# Proteome of NAA30 knockout versus wild-type human HAP1 cells

NAA30 is the catalytic subunit of NatC, the N-terminal acetyltransferase that acetylates proteins starting with methionine followed by a hydrophobic residue (Met-Leu, Met-Ile, Met-Phe and similar). Loss of this acetylation can make substrate proteins less stable. Whole-cell proteomes of a HAP1 line with NAA30 disrupted by CRISPR and of wild-type HAP1 cells were compared by label-free shotgun mass spectrometry.

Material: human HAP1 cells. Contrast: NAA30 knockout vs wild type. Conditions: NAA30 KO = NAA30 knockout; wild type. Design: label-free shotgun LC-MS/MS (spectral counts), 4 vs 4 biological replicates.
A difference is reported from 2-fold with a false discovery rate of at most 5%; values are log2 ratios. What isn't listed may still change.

Of 4696 proteins compared, 26 were higher and 19 lower in “NAA30 KO” than in “wild type”.

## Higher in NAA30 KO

| Gene | Protein | Log2 ratio | Same direction in |
| --- | --- | --- | --- |
| KRT8/KRT7 | Keratin, type II cytoskeletal 8 | +5.2 | 4/4 |
| NQO1 | NAD(P)H dehydrogenase [quinone] 1 | +4.3 | 4/4 |
| FLNC | Filamin-C | +4.2 | 4/4 |
| SQSTM1 | Sequestosome-1 | +4.0 | 4/4 |
| PLEKHA5 | Pleckstrin homology domain-containing family A member 5 | +3.6 | 4/4 |
| KRT18/KRT35 | Keratin, type I cytoskeletal 18 | +3.6 | 4/4 |
| KIF1C/KIF1A | Kinesin-like protein KIF1C | +3.0 | 4/4 |
| PROM1 | Prominin-1 | +2.9 | 4/4 |
| EFHD2 | EF-hand domain-containing protein D2 | +2.8 | 4/4 |
| PCK1/PCK2 | Phosphoenolpyruvate carboxykinase, cytosolic [GTP] | +2.5 | 4/4 |
| MCAM | Cell surface glycoprotein MUC18 | +2.2 | 4/4 |
| GPD2 | Glycerol-3-phosphate dehydrogenase, mitochondrial | +1.9 | 4/4 |
| ARID3B | AT-rich interactive domain-containing protein 3B | +1.8 | 4/4 |
| MOV10 | Helicase MOV-10 | +1.6 | 4/4 |
| SCFD1 | Sec1 family domain-containing protein 1 | +1.5 | 4/4 |
| TP53BP1 | TP53-binding protein 1 | +1.4 | 4/4 |

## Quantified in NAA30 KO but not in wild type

| Gene name | Protein name | Replicates detected |
| --- | --- | --- |
| APOE | Apolipoprotein E | 4/4 |
| AKR1C1 | Aldo-keto reductase family 1 member C1 | 4/4 |
| NEFM/INA | Neurofilament medium polypeptide | 4/4 |
| PKP2 | Plakophilin-2 | 4/4 |
| LIN28A | Protein lin-28 homolog A | 4/4 |
| LIMCH1 | LIM and calponin homology domains-containing protein 1 | 4/4 |
| KDM3B/KDM3A | Lysine-specific demethylase 3B | 4/4 |
| CD2BP2 | CD2 antigen cytoplasmic tail-binding protein 2 | 4/4 |
| CTSV | Cathepsin L2 | 4/4 |
| GOSR2 | Golgi SNAP receptor complex member 2 | 4/4 |

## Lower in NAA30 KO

| Gene | Protein | Log2 ratio | Same direction in |
| --- | --- | --- | --- |
| ANK2 | Ankyrin-2 | -3.6 | 4/4 |
| ALDH1A2 | Retinal dehydrogenase 2 | -3.3 | 4/4 |
| PMVK | Phosphomevalonate kinase | -3.1 | 4/4 |
| SLC38A5 | Sodium-coupled neutral amino acid transporter 5 | -3.1 | 4/4 |
| SAMD1 | Sterile alpha motif domain-containing protein 1 | -3.0 | 4/4 |
| SATB1 | DNA-binding protein SATB1 | -2.6 | 4/4 |
| PYGB | Glycogen phosphorylase, brain form | -2.4 | 4/4 |
| PTBP2 | Polypyrimidine tract-binding protein 2 | -2.2 | 4/4 |
| COMTD1 | Catechol O-methyltransferase domain-containing protein 1 | -2.2 | 4/4 |
| USP3 | Ubiquitin carboxyl-terminal hydrolase 3 | -2.0 | 4/4 |
| CAPNS1 | Calpain small subunit 1 | -2.0 | 4/4 |
| ZFR | Zinc finger RNA-binding protein | -1.9 | 4/4 |
| AGL | Glycogen debranching enzyme | -1.8 | 4/4 |
| EPPK1 | Epiplakin | -1.7 | 4/4 |
| MACROH2A1 | Core histone macro-H2A.1 | -1.4 | 4/4 |

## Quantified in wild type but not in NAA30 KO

| Symbol | Protein name | Replicates detected |
| --- | --- | --- |
| ACTL8 | Actin-like protein 8 | 4/4 |
| ALDH7A1 | Alpha-aminoadipic semialdehyde dehydrogenase | 4/4 |
| SERPINI2/SERPINB9 | Serpin I2 | 4/4 |
| IFI16/PYHIN1 | Gamma-interferon-inducible protein 16 | 4/4 |

Several proteins that rise strongly in the knockout, including NQO1, sequestosome-1 (p62) and AKR1C1, are classic targets of the NRF2 oxidative-stress response. The simple-epithelial keratins 8 and 18 also rise sharply. Among the decreases, the calpain small subunit CAPNS1 has a NatC-type N-terminus, while glycogen phosphorylase (PYGB) and the debranching enzyme AGL point to reduced glycogen-handling capacity; the knockout is a single clone compared with one wild-type line.